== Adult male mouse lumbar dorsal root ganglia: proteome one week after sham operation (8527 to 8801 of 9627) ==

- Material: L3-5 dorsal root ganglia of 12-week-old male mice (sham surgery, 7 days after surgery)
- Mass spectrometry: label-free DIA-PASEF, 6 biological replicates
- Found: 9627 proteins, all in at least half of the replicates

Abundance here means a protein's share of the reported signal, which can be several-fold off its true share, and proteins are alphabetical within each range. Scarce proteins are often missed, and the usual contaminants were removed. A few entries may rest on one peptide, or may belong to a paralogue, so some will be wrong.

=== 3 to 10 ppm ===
{"symbol": "Abcc9", "protein": "ATP-binding cassette sub-family C member 9"}
{"symbol": "Acvr1b", "protein": "Activin receptor type-1B"}
{"symbol": "Acvr2a", "protein": "Activin receptor type-2A"}
{"symbol": "Acvrl1", "protein": "Activin receptor type-1-like"}
{"symbol": "Adgrg4", "protein": "Adhesion G-protein coupled receptor G4"}
{"symbol": "Akna", "protein": "Microtubule organization protein AKNA"}
{"symbol": "Akr1c18/Akr1c21", "protein": "Aldo-keto reductase family 1 member C18"}
{"symbol": "Amd1/Amd2", "protein": "S-adenosylmethionine decarboxylase proenzyme 1"}
{"symbol": "Ankrd39", "protein": "Ankyrin repeat domain-containing protein 39"}
{"symbol": "Ankrd9", "protein": "Ankyrin repeat domain-containing protein 9"}
{"symbol": "Apcs", "protein": "Serum amyloid P-component"}
{"symbol": "Aqp11", "protein": "Aquaporin-11"}
{"symbol": "Arhgef37", "protein": "Rho guanine nucleotide exchange factor 37"}
{"symbol": "Arl13b", "protein": "ADP-ribosylation factor-like protein 13B"}
{"symbol": "Arl5b", "protein": "ADP-ribosylation factor-like protein 5B"}
{"symbol": "Armc9", "protein": "LisH domain-containing protein ARMC9"}
{"symbol": "Arnt2", "protein": "Aryl hydrocarbon receptor nuclear translocator 2"}
{"symbol": "Asap3", "protein": "Arf-GAP with SH3 domain, ANK repeat and PH domain-containing protein 3"}
{"symbol": "B3galt1", "protein": "Beta-1,3-galactosyltransferase 1"}
{"symbol": "B3galt4", "protein": "Beta-1,3-galactosyltransferase 4"}
{"symbol": "Bend6", "protein": "BEN domain-containing protein 6"}
{"symbol": "Bicc1", "protein": "Protein bicaudal C homolog 1"}
{"symbol": "Bmi1", "protein": "Polycomb complex protein BMI-1"}
{"symbol": "Bmp1", "protein": "Bone morphogenetic protein 1"}
{"symbol": "Bnc2", "protein": "Zinc finger protein basonuclin-2"}
{"symbol": "Brd1", "protein": "Bromodomain-containing protein 1"}
{"symbol": "Bri3", "protein": "Membrane protein BRI3"}
{"symbol": "Brwd1", "protein": "Bromodomain and WD repeat-containing protein 1"}
{"symbol": "Btbd9", "protein": "BTB/POZ domain-containing protein 9"}
{"symbol": "Bud23", "protein": "18S rRNA (guanine-N(7))-methyltransferase"}
{"symbol": "Ccdc8", "protein": "Coiled-coil domain-containing protein 8 homolog"}
{"symbol": "Ccdc85a", "protein": "Coiled-coil domain-containing protein 85A"}
{"symbol": "Ccr1", "protein": "C-C chemokine receptor type 1"}
{"symbol": "Cd180", "protein": "CD180 antigen"}
{"symbol": "Cd300lg", "protein": "CMRF35-like molecule 9"}
{"symbol": "Cdh10", "protein": "Cadherin-10"}
{"symbol": "Cdk20", "protein": "Cyclin-dependent kinase 20"}
{"symbol": "Cenpc", "protein": "Centromere protein C"}
{"symbol": "Cep104", "protein": "Centrosomal protein of 104 kDa"}
{"symbol": "Cfap300", "protein": "Cilia- and flagella-associated protein 300"}
{"symbol": "Chd1l", "protein": "Chromodomain-helicase-DNA-binding protein 1-like"}
{"symbol": "Chd9", "protein": "Chromodomain-helicase-DNA-binding protein 9"}
{"symbol": "Chpf", "protein": "Chondroitin sulfate synthase 2"}
{"symbol": "Cmc4", "protein": "Cx9C motif-containing protein 4"}
{"symbol": "Cnksr3", "protein": "Connector enhancer of kinase suppressor of ras 3"}
{"symbol": "Coa8", "protein": "Cytochrome c oxidase assembly factor 8"}
{"symbol": "Cox18", "protein": "Cytochrome c oxidase assembly protein COX18, mitochondrial"}
{"symbol": "Cpne9", "protein": "Copine-9"}
{"symbol": "Cpxm2", "protein": "Inactive carboxypeptidase-like protein X2"}
{"symbol": "Cry2", "protein": "Cryptochrome-2"}
{"symbol": "Cryba2", "protein": "Beta-crystallin A2"}
{"symbol": "Cyp2u1", "protein": "Cytochrome P450 2U1"}
{"symbol": "Dck", "protein": "Deoxycytidine kinase"}
{"symbol": "Ddr1", "protein": "Epithelial discoidin domain-containing receptor 1"}
{"symbol": "Ddx55", "protein": "ATP-dependent RNA helicase DDX55"}
{"symbol": "Depdc7", "protein": "DEP domain-containing protein 7"}
{"symbol": "Dipk1a", "protein": "Divergent protein kinase domain 1A"}
{"symbol": "Dna2/Upf1", "protein": "DNA replication ATP-dependent helicase/nuclease DNA2"}
{"symbol": "Dnajc25", "protein": "DnaJ homolog subfamily C member 25"}
{"symbol": "Dnmt3a", "protein": "DNA (cytosine-5)-methyltransferase 3A"}
{"symbol": "Dph3", "protein": "Diphthamide biosynthesis protein 3"}
{"symbol": "Dusp12", "protein": "Dual specificity protein phosphatase 12"}
{"symbol": "Ear2", "protein": "Eosinophil cationic protein 2"}
{"symbol": "Ecscr", "protein": "Endothelial cell-specific chemotaxis regulator"}
{"symbol": "Eif1b", "protein": "Eukaryotic translation initiation factor 1b"}
{"symbol": "Eif4ebp1", "protein": "Eukaryotic translation initiation factor 4E-binding protein 1"}
{"symbol": "Elf2", "protein": "ETS-related transcription factor Elf-2"}
{"symbol": "Enpp3", "protein": "Ectonucleotide pyrophosphatase/phosphodiesterase family member 3"}
{"symbol": "Epc1", "protein": "Enhancer of polycomb homolog 1"}
{"symbol": "Ercc5", "protein": "DNA excision repair protein ERCC-5"}
{"symbol": "Eva1c", "protein": "Protein eva-1 homolog C"}
{"symbol": "Fam110b", "protein": "Protein FAM110B"}
{"symbol": "Fam118a", "protein": "Protein FAM118A"}
{"symbol": "Fastk", "protein": "Fas-activated serine/threonine kinase"}
{"symbol": "Fbxo25", "protein": "F-box only protein 25"}
{"symbol": "Fbxo27", "protein": "F-box only protein 27"}
{"symbol": "Fbxo31", "protein": "F-box only protein 31"}
{"symbol": "Fbxw5", "protein": "F-box/WD repeat-containing protein 5"}
{"symbol": "Fmn1", "protein": "Formin-1"}
{"symbol": "Frs2", "protein": "Fibroblast growth factor receptor substrate 2"}
{"symbol": "Fyb1", "protein": "FYN-binding protein 1"}
{"symbol": "Gas1", "protein": "Growth arrest-specific protein 1"}
{"symbol": "Gatad1", "protein": "GATA zinc finger domain-containing protein 1"}
{"symbol": "Ggnbp2", "protein": "Gametogenetin-binding protein 2"}
{"symbol": "Glb1l", "protein": "Beta-galactosidase-1-like protein"}
{"symbol": "Gmcl1", "protein": "Germ cell-less protein-like 1"}
{"symbol": "Gng4", "protein": "Guanine nucleotide-binding protein G(I)/G(S)/G(O) subunit gamma-4"}
{"symbol": "Gria3", "protein": "Glutamate receptor 3"}
{"symbol": "Grik3", "protein": "Glutamate receptor ionotropic, kainate 3"}
{"symbol": "Grm1", "protein": "Metabotropic glutamate receptor 1"}
{"symbol": "Gtpbp6", "protein": "Putative GTP-binding protein 6"}
{"symbol": "Haus7", "protein": "HAUS augmin-like complex subunit 7"}
{"symbol": "Haus8", "protein": "HAUS augmin-like complex subunit 8"}
{"symbol": "Higd1a", "protein": "HIG1 domain family member 1A, mitochondrial"}
{"symbol": "Hira", "protein": "Protein HIRA"}
{"symbol": "Hmces", "protein": "Abasic site processing protein HMCES"}
{"symbol": "Hunk", "protein": "Hormonally up-regulated neu tumor-associated kinase"}
{"symbol": "Hyal2", "protein": "Hyaluronidase-2"}
{"symbol": "Ifi30", "protein": "Gamma-interferon-inducible lysosomal thiol reductase"}
{"symbol": "Ifitm1", "protein": "Interferon-induced transmembrane protein 1"}
{"symbol": "Ifrd1", "protein": "Interferon-related developmental regulator 1"}
{"symbol": "Igf2", "protein": "Insulin-like growth factor 2"}
{"symbol": "Igkv9-120", "protein": "Immunoglobulin kappa chain variable 9-120"}
{"symbol": "Ikzf1/Ikzf2/Ikzf3", "protein": "DNA-binding protein Ikaros"}
{"symbol": "Il18", "protein": "Interleukin-18"}
{"symbol": "Inpp4b", "protein": "Type II inositol 3,4-bisphosphate 4-phosphatase"}
{"symbol": "Irag1", "protein": "Inositol 1,4,5-triphosphate receptor associated 1"}
{"symbol": "Jag1", "protein": "Protein jagged-1"}
{"symbol": "Jmjd8", "protein": "JmjC domain-containing protein 8"}
{"symbol": "Kcnc1", "protein": "Voltage-gated potassium channel KCNC1"}
{"symbol": "Kcnd3", "protein": "A-type voltage-gated potassium channel KCND3"}
{"symbol": "Kctd13", "protein": "BTB/POZ domain-containing adapter for CUL3-mediated RhoA degradation protein 1"}
{"symbol": "Kctd15", "protein": "BTB/POZ domain-containing protein KCTD15"}
{"symbol": "Kdr", "protein": "Vascular endothelial growth factor receptor 2"}
{"symbol": "Kiaa1549", "protein": "UPF0606 protein KIAA1549"}
{"symbol": "Kics2", "protein": "KICSTOR subunit 2"}
{"symbol": "Kif21b", "protein": "Kinesin-like protein KIF21B"}
{"symbol": "Klhl12", "protein": "Kelch-like protein 12"}
{"symbol": "Klhl17", "protein": "Kelch-like protein 17"}
{"symbol": "Lamb3", "protein": "Laminin subunit beta-3"}
{"symbol": "Ldlrap1", "protein": "Low density lipoprotein receptor adapter protein 1"}
{"symbol": "Lin37", "protein": "Protein lin-37 homolog"}
{"symbol": "Loxl2", "protein": "Lysyl oxidase homolog 2"}
{"symbol": "Mab21l4", "protein": "Protein mab-21-like 4"}
{"symbol": "Maf1", "protein": "Repressor of RNA polymerase III transcription MAF1 homolog"}
{"symbol": "Manbal", "protein": "Protein MANBAL"}
{"symbol": "Map3k9", "protein": "Mitogen-activated protein kinase kinase kinase 9"}
{"symbol": "Mapkapk3", "protein": "MAP kinase-activated protein kinase 3"}
{"symbol": "Med29", "protein": "Mediator of RNA polymerase II transcription subunit 29"}
{"symbol": "Med8", "protein": "Mediator of RNA polymerase II transcription subunit 8"}
{"symbol": "Mfhas1", "protein": "Malignant fibrous histiocytoma-amplified sequence 1 homolog"}
{"symbol": "Mgat3", "protein": "Beta-1,4-mannosyl-glycoprotein 4-beta-N-acetylglucosaminyltransferase"}
{"symbol": "Mgmt", "protein": "Methylated-DNA--protein-cysteine methyltransferase"}
{"symbol": "Mical2", "protein": "[F-actin]-monooxygenase MICAL2"}
{"symbol": "Mkrn1", "protein": "E3 ubiquitin-protein ligase makorin-1"}
{"symbol": "Mmp15", "protein": "Matrix metalloproteinase-15"}
{"symbol": "Mpped2", "protein": "Metallophosphoesterase MPPED2"}
{"symbol": "Msh3", "protein": "DNA mismatch repair protein Msh3"}
{"symbol": "Mtfmt", "protein": "Methionyl-tRNA formyltransferase, mitochondrial"}
{"symbol": "Mthfd2l", "protein": "Bifunctional methylenetetrahydrofolate dehydrogenase/cyclohydrolase 2, mitochondrial"}
{"symbol": "Mtmr14", "protein": "Phosphatidylinositol-3,5-bisphosphate 3-phosphatase MTMR14"}
{"symbol": "Mtmr4", "protein": "Phosphatidylinositol-3,5-bisphosphate 3-phosphatase MTMR4"}
{"symbol": "Nap1l3", "protein": "Nucleosome assembly protein 1-like 3"}
{"symbol": "Ndor1", "protein": "NADPH-dependent diflavin oxidoreductase 1"}
{"symbol": "Nfatc2", "protein": "Nuclear factor of activated T-cells, cytoplasmic 2"}
{"symbol": "Nhej1", "protein": "Non-homologous end-joining factor 1"}
{"symbol": "Nin", "protein": "Ninein"}
{"symbol": "Nlgn4l", "protein": "Neuroligin 4-like"}
{"symbol": "Nmnat3", "protein": "Nicotinamide/nicotinic acid mononucleotide adenylyltransferase 3"}
{"symbol": "Nova1", "protein": "RNA-binding protein Nova-1"}
{"symbol": "Nova2", "protein": "RNA-binding protein Nova-2"}
{"symbol": "Npm3", "protein": "Nucleoplasmin-3"}
{"symbol": "Nsa2", "protein": "Ribosome biogenesis protein NSA2 homolog"}
{"symbol": "Nsg2", "protein": "Neuronal vesicle trafficking-associated protein 2"}
{"symbol": "Nsmce1", "protein": "Non-structural maintenance of chromosomes element 1 homolog"}
{"symbol": "Nsmce3", "protein": "Non-structural maintenance of chromosomes element 3 homolog"}
{"symbol": "Ntng1", "protein": "Netrin-G1"}
{"symbol": "Nudt1", "protein": "Oxidized purine nucleoside triphosphate hydrolase"}
{"symbol": "Nxt2", "protein": "NTF2-related export protein 2"}
{"symbol": "Nyap1", "protein": "Neuronal tyrosine-phosphorylated phosphoinositide-3-kinase adapter 1"}
{"symbol": "Ocln", "protein": "Occludin"}
{"symbol": "Olfm2", "protein": "Noelin-2"}
{"symbol": "Olfml2b", "protein": "Olfactomedin-like protein 2B"}
{"symbol": "Omg", "protein": "Oligodendrocyte-myelin glycoprotein"}
{"symbol": "Orc4", "protein": "Origin recognition complex subunit 4"}
{"symbol": "Orc5", "protein": "Origin recognition complex subunit 5"}
{"symbol": "P3h4", "protein": "Endoplasmic reticulum protein SC65"}
{"symbol": "Pde3b", "protein": "cGMP-inhibited 3',5'-cyclic phosphodiesterase 3B"}
{"symbol": "Pdrg1", "protein": "p53 and DNA damage-regulated protein 1"}
{"symbol": "Pex7", "protein": "Peroxisomal targeting signal 2 receptor"}
{"symbol": "Pgk2", "protein": "Phosphoglycerate kinase 2"}
{"symbol": "Phtf1", "protein": "Protein PHTF1"}
{"symbol": "Pias3", "protein": "E3 SUMO-protein ligase PIAS3"}
{"symbol": "Piezo1", "protein": "Piezo-type mechanosensitive ion channel component 1"}
{"symbol": "Pigx", "protein": "GPI alpha-1,4-mannosyltransferase I, stabilizing subunit"}
{"symbol": "Pkib", "protein": "cAMP-dependent protein kinase inhibitor beta"}
{"symbol": "Pknox1/Pknox2", "protein": "Homeobox protein PKNOX1"}
{"symbol": "Plcxd2", "protein": "PI-PLC X domain-containing protein 2"}
{"symbol": "Plppr2", "protein": "Phospholipid phosphatase-related protein type 2"}
{"symbol": "Polr1a", "protein": "DNA-directed RNA polymerase I subunit RPA1"}
{"symbol": "Pop5", "protein": "Ribonuclease P/MRP protein subunit POP5"}
{"symbol": "Pradc1", "protein": "Protease-associated domain-containing protein 1"}
{"symbol": "Prdm11", "protein": "PR domain-containing protein 11"}
{"symbol": "Prpf18", "protein": "Pre-mRNA-splicing factor 18"}
{"symbol": "Rad1", "protein": "Cell cycle checkpoint protein RAD1"}
{"symbol": "Rflna", "protein": "Refilin-A"}
{"symbol": "Rgl3", "protein": "Ral guanine nucleotide dissociation stimulator-like 3"}
{"symbol": "Rgs12", "protein": "Regulator of G-protein signaling 12"}
{"symbol": "Ric1", "protein": "Guanine nucleotide exchange factor subunit RIC1"}
{"symbol": "Rimbp2", "protein": "RIMS-binding protein 2"}
{"symbol": "Rnf130", "protein": "E3 ubiquitin-protein ligase RNF130"}
{"symbol": "Rnf149", "protein": "E3 ubiquitin-protein ligase RNF149"}
{"symbol": "Rnf34", "protein": "E3 ubiquitin-protein ligase RNF34"}
{"symbol": "Rnf6", "protein": "E3 ubiquitin-protein ligase RNF6"}
{"symbol": "Rnpc3", "protein": "RNA-binding region-containing protein 3"}
{"symbol": "Robo4", "protein": "Roundabout homolog 4"}
{"symbol": "Ror1", "protein": "Inactive tyrosine-protein kinase transmembrane receptor ROR1"}
{"symbol": "Rubcn", "protein": "Run domain Beclin-1-interacting and cysteine-rich domain-containing protein"}
{"symbol": "Rundc3b", "protein": "RUN domain-containing protein 3B"}
{"symbol": "Samd10", "protein": "Sterile alpha motif domain-containing protein 10"}
{"symbol": "Sclt1", "protein": "Sodium channel and clathrin linker 1"}
{"symbol": "Scnm1", "protein": "Sodium channel modifier 1"}
{"symbol": "Shf", "protein": "SH2 domain-containing adapter protein F"}
{"symbol": "Sirt4", "protein": "NAD-dependent protein lipoamidase sirtuin-4, mitochondrial"}
{"symbol": "Sirt6", "protein": "NAD-dependent protein deacylase sirtuin-6"}
{"symbol": "Slc12a5/Slc12a6", "protein": "Solute carrier family 12 member 5"}
{"symbol": "Slc25a21", "protein": "Mitochondrial 2-oxodicarboxylate carrier"}
{"symbol": "Slc26a11", "protein": "Sodium-independent sulfate anion transporter"}
{"symbol": "Slc4a7", "protein": "Sodium bicarbonate cotransporter 3"}
{"symbol": "Slco1a4", "protein": "Solute carrier organic anion transporter family member 1A4"}
{"symbol": "Smarcad1", "protein": "SWI/SNF-related matrix-associated actin-dependent regulator of chromatin subfamily A containing DEAD/H box 1"}
{"symbol": "Smyd4", "protein": "Protein-lysine N-methyltransferase SMYD4"}
{"symbol": "Snx21", "protein": "Sorting nexin-21"}
{"symbol": "Sphk1", "protein": "Sphingosine kinase 1"}
{"symbol": "Spry2", "protein": "Protein sprouty homolog 2"}
{"symbol": "Spsb2", "protein": "SPRY domain-containing SOCS box protein 2"}
{"symbol": "Spty2d1", "protein": "Protein SPT2 homolog"}
{"symbol": "Srpx2", "protein": "Sushi repeat-containing protein SRPX2"}
{"symbol": "St3gal3", "protein": "CMP-N-acetylneuraminate-beta-1,4-galactoside alpha-2,3-sialyltransferase"}
{"symbol": "Stimate", "protein": "Store-operated calcium entry regulator STIMATE"}
{"symbol": "Strip2", "protein": "Striatin-interacting proteins 2"}
{"symbol": "Stx3", "protein": "Syntaxin-3"}
{"symbol": "Sufu", "protein": "Suppressor of fused homolog"}
{"symbol": "Supt20h", "protein": "Transcription factor SPT20 homolog"}
{"symbol": "Susd6", "protein": "Sushi domain-containing protein 6"}
{"symbol": "Syde1", "protein": "Rho GTPase-activating protein SYDE1"}
{"symbol": "Tbc1d12", "protein": "TBC1 domain family member 12"}
{"symbol": "Tbc1d30", "protein": "TBC1 domain family member 30"}
{"symbol": "Tesk1", "protein": "Dual specificity testis-specific protein kinase 1"}
{"symbol": "Tfe3", "protein": "Transcription factor E3"}
{"symbol": "Tjap1", "protein": "Tight junction-associated protein 1"}
{"symbol": "Tlcd1", "protein": "TLC domain-containing protein 1"}
{"symbol": "Tlk2", "protein": "Serine/threonine-protein kinase tousled-like 2"}
{"symbol": "Tmem106a", "protein": "Transmembrane protein 106A"}
{"symbol": "Tmem164", "protein": "Transmembrane protein 164"}
{"symbol": "Tmem179", "protein": "Transmembrane protein 179"}
{"symbol": "Tmem208", "protein": "Transmembrane protein 208"}
{"symbol": "Tmem40", "protein": "Transmembrane protein 40"}
{"symbol": "Tmem50a", "protein": "Transmembrane protein 50A"}
{"symbol": "Tmprss11c", "protein": "Transmembrane protease serine 11C"}
{"symbol": "Treml1", "protein": "Trem-like transcript 1 protein"}
{"symbol": "Trim41", "protein": "E3 ubiquitin-protein ligase TRIM41"}
{"symbol": "Trit1", "protein": "tRNA dimethylallyltransferase"}
{"symbol": "Trpm1", "protein": "Transient receptor potential cation channel subfamily M member 1"}
{"symbol": "Trub2", "protein": "Pseudouridylate synthase TRUB2, mitochondrial"}
{"symbol": "Tspan5", "protein": "Tetraspanin-5"}
{"symbol": "Ttc12", "protein": "Tetratricopeptide repeat protein 12"}
{"symbol": "Ttc14", "protein": "Tetratricopeptide repeat protein 14"}
{"symbol": "Ttc30a2", "protein": ""}
{"symbol": "Ttc30b", "protein": ""}
{"symbol": "Tut1", "protein": "Speckle targeted PIP5K1A-regulated poly(A) polymerase"}
{"symbol": "Ubxn2a", "protein": "UBX domain-containing protein 2A"}
{"symbol": "Uhmk1", "protein": "Serine/threonine-protein kinase Kist"}
{"symbol": "Uqcc4", "protein": "Ubiquinol-cytochrome c reductase complex assembly factor 4"}
{"symbol": "Ushbp1", "protein": "Harmonin-binding protein USHBP1"}
{"symbol": "Usp3", "protein": "Ubiquitin carboxyl-terminal hydrolase 3"}
{"symbol": "Utp3", "protein": "Something about silencing protein 10"}
{"symbol": "Vangl2", "protein": "Vang-like protein 2"}
{"symbol": "Vstm4", "protein": "V-set and transmembrane domain-containing protein 4"}
{"symbol": "Wdhd1", "protein": "WD repeat and HMG-box DNA-binding protein 1"}
{"symbol": "Wdr55", "protein": "WD repeat-containing protein 55"}
{"symbol": "Wdr89", "protein": "WD repeat-containing protein 89"}
{"symbol": "Wnt6", "protein": "Protein Wnt-6"}
{"symbol": "Wrap53", "protein": "Telomerase Cajal body protein 1"}
{"symbol": "Xk", "protein": "Endoplasmic reticulum membrane adapter protein XK"}
{"symbol": "Xpc", "protein": "DNA repair protein complementing XP-C cells homolog"}
{"symbol": "Xpr1", "protein": ""}
{"symbol": "Yju2", "protein": "Splicing factor YJU2"}
{"symbol": "Yod1", "protein": "Ubiquitin thioesterase OTU1"}
{"symbol": "Zdhhc12", "protein": "Palmitoyltransferase ZDHHC12"}
{"symbol": "Zfhx4", "protein": "Zinc finger homeobox protein 4"}
{"symbol": "Zmat3", "protein": "Zinc finger matrin-type protein 3"}
{"symbol": "Znf131", "protein": "Zinc finger protein 131"}
{"symbol": "Znf536", "protein": "Zinc finger protein 536"}
{"symbol": "Znf740", "protein": "Zinc finger protein 740"}